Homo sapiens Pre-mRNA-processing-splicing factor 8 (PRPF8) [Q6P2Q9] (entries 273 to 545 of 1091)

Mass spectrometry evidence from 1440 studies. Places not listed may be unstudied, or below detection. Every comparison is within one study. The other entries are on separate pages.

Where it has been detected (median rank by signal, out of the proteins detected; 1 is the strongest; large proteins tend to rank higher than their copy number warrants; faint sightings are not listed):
ERα-CALUX cells: rank 340 of 4700 (1 study)
iPSC-derived cortical neurons: rank 360 of 5500 (2 studies, 140 to 580)
nasal mucosa: rank 310 of 4000 (1 study)
SK-N-SH cells: rank 280 of 3300 (1 study)
HAP1 cells: rank 410 of 7000 (12 studies, middle half 35 to 600)
neuroblastoma cells: rank 260 of 2700 (2 studies, 230 to 290)
ovarian carcinoma: rank 330 of 4400 (1 study)
PC-3 and PC-3M cells: rank 260 of 2600 (1 study)
RD cells: rank 440 of 7700 (2 studies, 130 to 750)
pericytes (Homo sapiens with Severe acute respiratory syndrome coronavirus 2): rank 410 of 6500 (1 study)
UPMD2 cells: rank 290 of 3200 (1 study)
WM-266-4 cells: rank 250 of 2500 (1 study)
H9 embryonic stem cells: rank 340 of 4600 (1 study)
NCH82 cells: rank 260 of 2600 (1 study)
WPMY-1 cells: rank 280 of 3100 (1 study)
PC-3 cells: rank 370 of 5200 (11 studies, middle half 270 to 890)
ARPE-19 cells: rank 420 of 6600 (2 studies, 130 to 710)
intestinal epithelial cell monolayers: rank 380 of 5500 (1 study)
HK-2 cells (Homo sapiens with Severe acute respiratory syndrome coronavirus 2): rank 340 of 4300 (1 study)
cortical plate: rank 260 of 2600 (1 study)
cultured breast cell line: rank 430 of 6900 (1 study)
fibroblasts: rank 390 of 5700 (6 studies, 58 to 960)
cerebral organoids: rank 400 of 5700 (8 studies, middle half 280 to 600)
SW48 cells: rank 310 of 3400 (1 study)
Calu-3 cells (Homo sapiens with Severe acute respiratory syndrome coronavirus 2): rank 460 of 7400 (4 studies, 54 to 990)
143B cells: rank 360 of 4500 (1 study)
kidney tubulointerstitium: rank 450 of 6800 (1 study)
SW480 cells: rank 440 of 6500 (9 studies, middle half 210 to 490)
LN-229 cells: rank 240 of 2000 (2 studies, 110 to 380)
NT2-D1 cells: rank 380 of 4800 (1 study)
MKN cells: rank 260 of 2200 (1 study)
SK-N-SH cells (Homo sapiens with Japanese encephalitis virus): rank 310 of 3200 (1 study)
ChiPS4 cells: rank 340 of 3900 (1 study)
neural stem cells: rank 510 of 8400 (2 studies, 420 to 600)
ALL-SIL cells: rank 320 of 3300 (1 study)
PEO1 cells: rank 440 of 6300 (1 study)
MDA-MB-231 cells: rank 360 of 4200 (39 studies, middle half 170 to 740)
OV81.2 cells: rank 480 of 7200 (1 study)
ACH-3P cells: rank 290 of 2600 (1 study)
Caco-2 cells: rank 390 of 4900 (6 studies, 140 to 1100)
HBEC3-KT cells: rank 380 of 4600 (1 study)
HEK293 cells: rank 420 of 5500 (52 studies, middle half 180 to 620)
MIA PaCa-2 cells: rank 410 of 5100 (13 studies, middle half 240 to 660)
ventricular zone: rank 290 of 2600 (1 study)
C1R cells: rank 270 of 2200 (1 study)
BJ-5ta cells: rank 460 of 6400 (1 study)
22Rv1 cells: rank 410 of 5100 (9 studies, middle half 190 to 740)
SK-MEL-239 cells: rank 400 of 4700 (1 study)
pancreatic cancer cells: rank 460 of 6300 (3 studies, 47 to 490)
BxPC-3 cells: rank 340 of 3300 (3 studies, 340 to 450)
Flp-In 293 cells: rank 510 of 7700 (1 study)
AsPC-1 cells: rank 370 of 4000 (3 studies, 140 to 520)
NCI-H1650 cells: rank 340 of 3300 (1 study)
brain microvascular endothelial cells: rank 410 of 4900 (5 studies, 270 to 1100)
SUM159PT cells: rank 440 of 5600 (6 studies, 47 to 990)
SK-N-SH cells (Homo sapiens with West Nile virus): rank 340 of 3200 (1 study)
SEM cells: rank 540 of 8100 (1 study)
SK-N-SH cells (Homo sapiens with Severe acute respiratory syndrome coronavirus 2): rank 410 of 4600 (1 study)
hESC-derived organoids: rank 510 of 7200 (1 study)
SCaBER cells: rank 440 of 5400 (1 study)
LS174T cells: rank 420 of 4700 (2 studies, 330 to 500)
A375 cells: rank 460 of 5600 (16 studies, middle half 140 to 730)
A549 cells: rank 480 of 6200 (31 studies, middle half 180 to 990)
SH-SY5Y cells: rank 520 of 7100 (16 studies, middle half 130 to 720)
MM.1S cells: rank 460 of 5600 (8 studies, middle half 280 to 800)
Calu-3 cells: rank 540 of 7400 (2 studies, 100 to 970)
MelJuSo cells: rank 440 of 5000 (2 studies, 110 to 770)
cancer-associated fibroblasts: rank 510 of 6700 (2 studies, 150 to 870)
dermal lymphatic endothelial cells: rank 430 of 4600 (1 study)
H1792 cells: rank 340 of 2900 (1 study)
trophectoderm stem cells: rank 350 of 3000 (1 study)
glioma stem cells: rank 530 of 7000 (3 studies, 110 to 660)
BT-474 cells: rank 480 of 5800 (4 studies, 39 to 850)
metastatic tumor: rank 290 of 2100 (1 study)
MCF7 cells: rank 410 of 4100 (38 studies, middle half 160 to 650)
Huh7 cells: rank 540 of 6900 (13 studies, middle half 250 to 810)
HUVEC: rank 510 of 6300 (6 studies, 260 to 1000)
MEG-01 cells: rank 560 of 7300 (2 studies, 520 to 590)
92-1 cells: rank 350 of 2900 (1 study)
CD8+ CAR-T cells: rank 520 of 6400 (1 study)
U251 cells: rank 480 of 5400 (3 studies, 170 to 500)
MAST109 cells: rank 610 of 8700 (1 study)
KM12SM cells: rank 540 of 6700 (1 study)
HT-29 cells: rank 550 of 7100 (6 studies, 140 to 1100)
DLD-1 cells: rank 410 of 3800 (9 studies, middle half 300 to 660)
hTERT RPE-1 cells: rank 560 of 7100 (3 studies, 96 to 1200)
CHP-212 cells: rank 290 of 1900 (1 study)
differentiated neural progenitor cells: rank 510 of 5900 (1 study)
NCI-H1975 cells: rank 490 of 5500 (2 studies, 330 to 660)
A431/CCKBR cells: rank 400 of 3500 (1 study)
MUTZ-3 cells: rank 430 of 4200 (1 study)
cardiac microtissue: rank 380 of 3300 (1 study)
Jurkat cells: rank 500 of 5600 (19 studies, middle half 220 to 720)
RCC4 cells: rank 540 of 6300 (1 study)
NCI-H838 cells: rank 380 of 3100 (1 study)
K562 cells: rank 530 of 5900 (24 studies, middle half 200 to 740)
SUIT-2 cells: rank 330 of 2300 (2 studies, 320 to 340)
KM12C cells: rank 570 of 6800 (1 study)
NUGC cells: rank 330 of 2200 (1 study)
UPMM3 cells: rank 390 of 3200 (1 study)
CHLA-266 cells: rank 360 of 2700 (1 study)
HPAF-II cells: rank 430 of 3800 (2 studies, 290 to 570)
induced neurons: rank 540 of 5900 (5 studies, 330 to 1100)
Ishikawa cells: rank 520 of 5400 (2 studies, 290 to 740)
trophectoderm-like cells: rank 660 of 8600 (1 study)
ECRF24 cells: rank 410 of 3300 (1 study)
MOLM-13 cells: rank 490 of 4800 (4 studies, 210 to 1100)
neural progenitor cells: rank 550 of 5700 (5 studies, 430 to 690)
triple-negative breast cancer cells: rank 340 of 2300 (1 study)
LNCaP cells: rank 510 of 5000 (8 studies, middle half 270 to 760)
prostate cancer cells: rank 610 of 7100 (3 studies, 130 to 840)
bone marrow-derived mesenchymal stromal cells: rank 190 of 650 (1 study)
RMG-1 cells: rank 370 of 2500 (1 study)
BLM cells: rank 640 of 7700 (1 study)
HepG2 cells: rank 560 of 5800 (21 studies, middle half 260 to 790)
ACHN cells: rank 430 of 3400 (1 study)
BT12 cells: rank 360 of 2400 (1 study)
honeycomb cyst airway: rank 440 of 3500 (1 study)
hepatic stellate cells: rank 590 of 6400 (1 study)
umbilical cord blood: rank 350 of 2200 (1 study)
cultured adipocytes: rank 570 of 6000 (1 study)
OVCAR-3 cells: rank 690 of 8700 (2 studies, 300 to 1100)
SK-MEL-147 cells: rank 660 of 8000 (1 study)
MD55A3 cells: rank 650 of 7700 (1 study)
EA.hy926 cells: rank 660 of 7900 (2 studies, 340 to 990)
HSC-6 cells: rank 420 of 3200 (1 study)
pancreatic tumor epithelium: rank 420 of 3200 (1 study)
foreskin fibroblasts: rank 410 of 3000 (3 studies, 300 to 570)
astrocytes: rank 470 of 4000 (3 studies, 200 to 1000)
NCI-H660 cells: rank 730 of 9500 (1 study)
Tig120 fibroblasts: rank 440 of 3500 (1 study)
iPSC-derived microglia: rank 610 of 6500 (3 studies, 74 to 1700)
Mast97 cells: rank 710 of 8700 (1 study)
midbrain organoids: rank 500 of 4400 (2 studies, 250 to 760)
UMRC-2 cells: rank 380 of 2400 (1 study)
KCNR cells: rank 730 of 8700 (1 study)
UPMM2 cells: rank 430 of 3000 (1 study)
placental villi: rank 450 of 3200 (1 study)
A2780 cells: rank 680 of 7300 (3 studies, 560 to 790)
prefrontal cortex: rank 740 of 8500 (1 study)
HMy2.C1R cells: rank 700 of 7700 (1 study)
Caki-2 cells: rank 460 of 3300 (1 study)
placental villi (Homo sapiens with Zika virus): rank 460 of 3200 (1 study)
MO3.13 cells: rank 350 of 1800 (4 studies, 150 to 1200)
MV4-11 cells: rank 650 of 6300 (6 studies, 200 to 1100)
colorectal cancer organoids: rank 640 of 6200 (3 studies, 39 to 880)
CD4+ CAR-T cells: rank 580 of 5100 (1 study)
lung microvascular endothelial cells: rank 560 of 4600 (1 study)
lymphoma cell lines: rank 790 of 9100 (1 study)
DAOY cells: rank 640 of 5900 (2 studies, 590 to 690)
NCI-H23 cells: rank 610 of 5400 (2 studies, 490 to 730)
lung tumor: rank 580 of 4700 (5 studies, 110 to 1200)
retina: rank 540 of 4100 (2 studies, 130 to 940)
THP-1 cells: rank 560 of 4400 (20 studies, middle half 240 to 830)
mammary epithelial and breast cancer cell lines: rank 560 of 4300 (1 study)
THP-1 macrophages: rank 590 of 4800 (9 studies, middle half 460 to 970)
iris: rank 450 of 2800 (1 study)
skin tumor: rank 680 of 6500 (1 study)
chronic lymphocytic leukemia cells: rank 530 of 3800 (3 studies, 500 to 710)
Huh1 cells: rank 650 of 5900 (2 studies, 81 to 1200)
glioblastoma cells: rank 600 of 5000 (6 studies, 69 to 1700)
Panc-1 cells: rank 620 of 5300 (9 studies, middle half 400 to 840)
H1299 cells: rank 730 of 7300 (3 studies, 560 to 1400)
HMC3 cells: rank 770 of 8100 (2 studies, 720 to 820)
T24 cells: rank 570 of 4400 (4 studies, 35 to 1400)
DKFZ-BT66 cells: rank 650 of 5700 (1 study)
KGN cells: rank 550 of 4100 (3 studies, 320 to 1600)
HT-1080 cells: rank 610 of 5000 (5 studies, 91 to 1300)
soleus muscle: rank 660 of 5800 (1 study)
kidney organoids: rank 540 of 3800 (2 studies, 380 to 700)
synovial fibroblasts: rank 670 of 6000 (1 study)
LP-1 cells: rank 790 of 8100 (1 study)
dermis: rank 440 of 2500 (2 studies, 180 to 700)
HEK293 Flp-In cells: rank 810 of 8400 (1 study)
A549-ACE2 cells (Homo sapiens with Severe acute respiratory syndrome-related coronavirus): rank 670 of 5700 (1 study)
NBL-S cells: rank 550 of 3900 (1 study)
neurons: rank 670 of 5800 (1 study)
anterior lens capsule: rank 660 of 5500 (1 study)
OE33 cells: rank 600 of 4600 (2 studies, 160 to 1100)
iPSC-derived dopaminergic neurons: rank 840 of 8800 (1 study)
double-positive cells: rank 680 of 5800 (1 study)
MNT-1 cells: rank 680 of 5800 (2 studies, 200 to 1200)
naive B cells: rank 520 of 3300 (2 studies, 250 to 780)
AML cells: rank 690 of 5800 (4 studies, 70 to 830)
prostate cancer organoids: rank 760 of 7100 (1 study)
IMR-32 cells: rank 510 of 3200 (1 study)
NCM460 cells: rank 340 of 1300 (1 study)
A375R cells: rank 690 of 5600 (1 study)
H1688 cells: rank 430 of 2200 (1 study)
BE(2)-C cells: rank 680 of 5400 (2 studies, 630 to 730)
breast: rank 570 of 3900 (4 studies, 200 to 1700)
HEK293T cells (Homo sapiens with Human immunodeficiency virus 1): rank 280 of 890 (1 study)
HaCaT cells: rank 530 of 3200 (8 studies, middle half 340 to 570)
brainstem organoids: rank 510 of 3000 (1 study)
trophoblast stem cells: rank 670 of 5200 (2 studies, 140 to 1200)
U-87 MG cells: rank 670 of 5200 (4 studies, 140 to 1200)
AMO-1 cells: rank 580 of 3900 (2 studies, 360 to 800)
NLF cells: rank 560 of 3600 (1 study)
HPAC cells: rank 460 of 2400 (3 studies, 190 to 550)
JHOC-5 cells: rank 790 of 6900 (2 studies, 580 to 1000)
bronchial epithelial cells (Homo sapiens with Severe acute respiratory syndrome-related coronavirus): rank 700 of 5400 (1 study)
tumor-associated macrophages: rank 650 of 4700 (2 studies, 400 to 900)
skin mast cells: rank 520 of 2900 (1 study)
QBI-293 cells: rank 800 of 7000 (1 study)
JSQ-3 cells: rank 550 of 3300 (1 study)
Huh7 xenograft tumor (Homo sapiens with Mus musculus): rank 640 of 4400 (1 study)
OPM-2 cells: rank 880 of 8100 (1 study)
iPSC-derived astrocytes: rank 800 of 6800 (4 studies, 370 to 1300)
iPSC-derived cardiomyocyte differentiation culture: rank 640 of 4400 (1 study)
adipose tissue mast cells: rank 530 of 3000 (1 study)
telencephalic organoids: rank 750 of 5900 (1 study)
CuFi-5 cells: rank 600 of 3700 (1 study)
epithelial cells: rank 530 of 2900 (1 study)
DKFZ-BT40 cells: rank 750 of 5600 (1 study)
iPSC-derived cardiomyocytes: rank 680 of 4600 (8 studies, middle half 520 to 820)
colorectal tumor: rank 630 of 4000 (5 studies, 510 to 1300)
bone marrow leukemic blasts: rank 470 of 2200 (1 study)
podocytes: rank 520 of 2700 (2 studies, 410 to 630)
paraganglioma: rank 590 of 3500 (1 study)
exocrine pancreas parenchyma: rank 500 of 2500 (1 study)
lung adenocarcinoma cells: rank 850 of 7100 (2 studies, 160 to 1500)
RPTEC/TERT1 cells: rank 590 of 3300 (2 studies, 580 to 590)
melanoma: rank 870 of 7300 (3 studies, 250 to 1500)
NCI-H292 cells: rank 460 of 2000 (1 study)
Ramos cells: rank 680 of 4500 (5 studies, 260 to 1200)
H4 neuroglioma cells: rank 600 of 3500 (1 study)
transplanted colon organoids: rank 700 of 4700 (1 study)
SK-N-BE(2) cells: rank 830 of 6600 (2 studies, 160 to 1500)
right atrial appendage: rank 650 of 3900 (1 study)
EBC-1 cells: rank 870 of 7100 (1 study)
HEL cells: rank 760 of 5500 (1 study)
HPDE cells: rank 520 of 2500 (1 study)
colon organoids: rank 600 of 3300 (3 studies, 200 to 1100)
H441 cells: rank 910 of 7600 (3 studies, 480 to 930)
diffuse intrinsic pontine glioma cells: rank 540 of 2600 (1 study)
IGROV1 cells: rank 760 of 5200 (1 study)
tonsil: rank 640 of 3600 (2 studies, 48 to 1200)
bronchial epithelial cells (Homo sapiens with Severe acute respiratory syndrome coronavirus 2): rank 780 of 5400 (1 study)
SUP-T1 cells: rank 550 of 2700 (2 studies, 160 to 950)
breast tumor: rank 640 of 3700 (8 studies, middle half 540 to 870)
HD-MB03 cells: rank 700 of 4300 (2 studies, 680 to 720)
colon cancer cells: rank 830 of 6100 (1 study)
RPE1 cells: rank 590 of 3000 (5 studies, 280 to 780)
iPSC-derived neurons: rank 880 of 6800 (6 studies, 180 to 1400)
Capan-2 cells: rank 520 of 2400 (3 studies, 340 to 570)
luminal progenitor cells: rank 820 of 5800 (1 study)
BT-20 cells: rank 840 of 6000 (2 studies, 100 to 1600)
LN-18 cells: rank 510 of 2300 (1 study)
liver spheroids: rank 830 of 5900 (1 study)
mesenchymal stem cells: rank 750 of 4800 (4 studies, 170 to 1200)
skin-derived mast cells: rank 690 of 4100 (1 study)
SK-BR-3 cells: rank 810 of 5600 (3 studies, 39 to 1500)
neutrophils: rank 600 of 3100 (4 studies, 120 to 1800)
LPS141 cells: rank 890 of 6600 (1 study)
H226 cells: rank 610 of 3100 (1 study)
white matter: rank 670 of 3600 (3 studies, 640 to 1800)
blood neutrophils: rank 700 of 3900 (8 studies, middle half 530 to 930)
mobilized peripheral blood CD34+ cells: rank 1000 of 8300 (1 study)
ReN-derived astrocytes: rank 540 of 2300 (1 study)
HEK293T cells (Homo sapiens with Human immunodeficiency virus 2): rank 320 of 810 (1 study)
brain endothelial cells: rank 1000 of 8500 (1 study)
cortical neurons: rank 520 of 2200 (1 study)
pancreas: rank 680 of 3600 (6 studies, 480 to 1600)
SNU-387 cells: rank 900 of 6300 (2 studies, 380 to 1400)
MCF10A cells: rank 760 of 4500 (10 studies, middle half 410 to 820)
hCMEC/D3 cells: rank 840 of 5500 (2 studies, 680 to 1000)
epidermal keratinocytes: rank 660 of 3400 (2 studies, 240 to 1100)
vertebra bone marrow: rank 840 of 5400 (1 study)
kidney endothelial cells: rank 1100 of 8500 (1 study)
bone marrow stromal stem cells: rank 700 of 3700 (1 study)
imBMEP-A cells: rank 680 of 3500 (1 study)
choroid plexus organoids: rank 910 of 6300 (1 study)
PL45 cells: rank 580 of 2500 (1 study)